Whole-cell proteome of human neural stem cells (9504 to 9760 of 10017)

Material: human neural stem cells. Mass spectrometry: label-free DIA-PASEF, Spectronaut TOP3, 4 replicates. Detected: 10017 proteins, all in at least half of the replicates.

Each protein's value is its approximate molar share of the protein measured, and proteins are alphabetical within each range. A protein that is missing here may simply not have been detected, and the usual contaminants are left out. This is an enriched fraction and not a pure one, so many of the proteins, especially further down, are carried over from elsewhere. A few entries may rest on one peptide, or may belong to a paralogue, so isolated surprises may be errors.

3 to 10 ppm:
- ANKRD13B
- ARFGEF3
- BNIP3
- BRSK1
- CCNI
- COL12A1
- CYP3A43
- CYP4X1
- DGKQ
- EIF2AK1
- FAN1
- GDAP1L1
- GMCL1
- HBEGF
- HMGXB3
- HROB
- IPPK
- JAK2
- KLHL21
- MATN2
- MFAP3
- MFSD14B
- MIGA1
- MIGA2
- MLX
- MTRFR
- MYO5C
- NCKAP5L
- PARD6A
- PIK3R3
- PPARD
- PTGS1
- RAB11FIP3
- RBM38
- RELB
- REV1
- RNF166
- RNFT1
- SCUBE2
- SEMA6D
- SLC16A14
- SLC29A3
- SPATA7
- SPSB4
- TIMP1
- TMEM143
- TRIAP1
- TSHZ2
- UGT3A2
- VASH1
- VPS37D
- WWC3
- ZBTB34
- ZFPM1
- ZFTA
- ZNF329
- ZNF443
- ZNF497
- ZNF536
- ZNF548
- ZNF605
- ZNF763
- ZNF792
- ZNF852

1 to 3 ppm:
- ACP3
- ADAMTS1
- ADAMTS20
- ADCY2
- ADCY5
- ADCY9
- AHI1
- AKR1C2
- ALDH1A3
- ANKRD10
- ANKRD12
- APC2
- ARHGAP6
- ATG4D
- ATP23
- BAHCC1
- BORA
- BORCS8
- BTBD8
- CD3E
- CDC14A
- CDPF1
- CES1
- CHMP4C
- CLDN4
- CPZ
- CSPP1
- CYP4B1
- DCAF17
- DCBLD1
- DCLRE1A
- DDX60
- DLL3
- DMRT3
- DMRTA1
- DNAAF3
- DOC2A
- DPP10
- DPYD
- DUSP9
- DZIP1L
- E2F8
- EEIG1
- EPB41L4A
- EPS8L2
- ESRRG
- ETAA1
- EVA1B
- FAAP24
- FAM216A
- FASTK
- FBXL4
- FBXO16
- FBXO46
- FEZF1
- FGF8
- FGFR4
- FHDC1
- FKTN
- FRRS1
- FXYD1
- GALNT13
- GINM1
- GRK4
- HCFC2
- HERPUD1
- HINFP
- HLA-E
- IFFO1
- IGSF22
- IKZF1
- IRAK1
- ITGB4
- JDP2
- KANK4
- KCTD7
- KDM6B
- KIF4B
- KIZ
- LIN7B
- LMO7
- LRIG3
- LRRC28
- MAGEF1
- MAP7D2
- MAPK8IP1
- MDM4
- MICALL2
- MMP2
- MOAP1
- MTTP
- MZF1
- NCR3LG1
- NEIL3
- NKX2-1
- NLK
- NSG1
- OGFOD2
- OTUD3
- PAMR1
- PCDH18
- PDE4B
- PDZRN3
- PIK3AP1
- PIK3IP1
- PLXNA4
- PPIC
- PPP1R26
- PPP2R2B
- PRDM5
- PRNP
- PTPN18
- PTPRN
- RAB11FIP4
- RAB27B
- RBM47
- RELT
- RIMBP2
- RNF157
- RNF7
- RNLS
- RWDD2A
- SATB1
- SCAND3
- SCML1
- SFMBT2
- SH2D4A
- SHISAL2B
- SHQ1
- SLC35D2
- SLC36A4
- SNAPC2
- SNCAIP
- SNCG
- SPRED1
- SPTBN4
- SYN1
- SYN3
- TAOK3
- TARBP1
- TCEAL3
- TENM2
- TET1
- THEMIS2
- TIGD3
- TIGD7
- TMC7
- TMEM141
- TNFRSF10D
- TRIM45
- TRIM62
- TRMT44
- TRPM3
- TTYH2
- TULP4
- UBN1
- UGT8
- VPS9D1
- WDR5B
- WNT2B
- ZBTB3
- ZBTB41
- ZBTB48
- ZGRF1
- ZIC1
- ZMYM5
- ZNF10
- ZNF107
- ZNF180
- ZNF213
- ZNF214
- ZNF232
- ZNF319
- ZNF398
- ZNF407
- ZNF431
- ZNF518B
- ZNF569
- ZNF583
- ZNF615
- ZNF624
- ZNF70
- ZNF707
- ZNF714
- ZNF766
- ZNF773
- ZNF780A
- ZNF808
- ZNF823
- ZNF835
- ZNF84
- ZNHIT1
- ZSCAN9